DG 17:1_18:1

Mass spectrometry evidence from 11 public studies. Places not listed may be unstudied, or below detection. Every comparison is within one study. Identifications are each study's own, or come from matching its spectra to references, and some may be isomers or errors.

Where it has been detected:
liver (Mus musculus) [4 studies]
HEK293 cells (Homo sapiens) [1 study]
dried blood spots (Homo sapiens) [1 study]
blood serum (Homo sapiens) [1 study]
MIA PaCa-2 cells (Homo sapiens) [1 study]
white adipose tissue (Homo sapiens) [1 study]
adrenal gland (Mus musculus) [1 study]
ear skin (Mus musculus) [1 study]
kidney (Mus musculus) [1 study]
white adipose tissue (Mus musculus) [1 study]
blood plasma (Mus musculus) [1 study]
inguinal adipose tissue (Mus musculus) [1 study]
perigonadal adipose tissue (Mus musculus) [1 study]
liver tumor (Mus musculus) [1 study]
CD8+ T cells (Mus musculus) [1 study]
perigonadal white adipose tissue (Mus musculus) [1 study]
brain (Mus musculus) [1 study]

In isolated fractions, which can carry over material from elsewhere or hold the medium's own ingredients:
skeletal muscle, mitochondria (Mus musculus) [1 study]

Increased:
serum from older men; diabetes vs non-diabetic controls: 3.2-fold (n=5)
dried blood spots from older men; diabetes vs non-diabetic controls: 1.8-fold (n=5)
liver of chow-fed mice; hepatocyte-specific Fitm2 knockout vs floxed control: 1.5-fold (n=5)
perigonadal white adipose tissue of adult mice; adipocyte-specific HSL knockout vs control: 7.7-fold (n=4)

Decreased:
activated OT-I CD8+ T cells from mice expanded in culture; phosphoethanolamine (1 day) vs control medium: 5.7-fold (n=5)
activated OT-I CD8+ T cells from mice expanded in culture; phosphoethanolamine (3 days) vs control medium: 5.3-fold (n=5)
activated OT-I CD8+ T cells from mice expanded in culture; phosphoethanolamine (5 days) vs control medium: 5.9-fold (n=5)